== SF3A3, Splicing factor 3a subunit 3 in Bos taurus ==

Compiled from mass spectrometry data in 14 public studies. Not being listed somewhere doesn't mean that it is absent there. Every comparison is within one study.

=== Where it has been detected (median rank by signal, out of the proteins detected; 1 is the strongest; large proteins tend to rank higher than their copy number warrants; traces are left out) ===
testis — no. 840 of 4400 (1 study)
submandibular gland — no. 820 of 3100 (1 study)
myoblasts — no. 1100 of 4800 (1 study)
MDBK cells — no. 950 of 3100 (1 study)
rumen epithelium — no. 930 of 3000 (1 study)
MDBK cells (Bos taurus with Caprine alphaherpesvirus 1) — no. 960 of 3100 (1 study)
granulosa cells — no. 1200 of 4100 (1 study)
corpus luteum — no. 830 of 1700 (1 study)
anterior pituitary — no. 1400 of 3800 (1 study)
blastocyst — no. 1100 of 2200 (2 studies)
cumulus cells — no. 1100 of 2100 (1 study)
arcuate nucleus — no. 1700 of 4300 (1 study)
kidney — no. 2400 of 5200 (1 study)

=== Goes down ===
pregnancy month >7 vs month 1-2 [corpus luteum of German Fleckvieh dairy cows]: 2.4× (n=8)

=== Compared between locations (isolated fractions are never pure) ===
endometrium vs oviduct [Bos taurus decellularized extracellular matrix]: 1.8× higher (n=10)